Title: V-ral simian leukemia viral oncogene homolog Ba (ras-related) (ralba), Danio rerio

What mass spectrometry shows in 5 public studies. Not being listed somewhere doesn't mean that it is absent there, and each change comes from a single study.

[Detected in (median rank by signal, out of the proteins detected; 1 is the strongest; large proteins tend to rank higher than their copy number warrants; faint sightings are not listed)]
- ventricle | #360 of 5000 (1 study)
- atrium | #1500 of 5300 (1 study)
- heart | #780 of 1200 (1 study)
- eye | #1400 of 2700 (1 study)
- larval trunk | #3300 of 5700 (1 study)

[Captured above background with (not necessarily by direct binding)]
- ventricles of adult zebrafish hearts | fully decellularized vs native whole ventricles | 1.6x (n=3)